## Senp6 SUMO-specific peptidase 6 in Rattus norvegicus

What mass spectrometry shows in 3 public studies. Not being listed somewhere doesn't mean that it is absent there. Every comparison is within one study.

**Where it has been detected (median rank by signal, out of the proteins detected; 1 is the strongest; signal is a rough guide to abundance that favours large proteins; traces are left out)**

  heart primordium  no. 3500 of 7200 (1 study)
  primitive heart tube  no. 3900 of 7100 (1 study)
  neurointermediate lobe of pituitary  no. 5100 of 7800 (1 study)

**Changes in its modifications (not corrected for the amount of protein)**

  S379 phosphorylation (F1LU78): differentiated rat L6 myotubes | hyperosmotic stress vs untreated | 2.6× lower (n=3)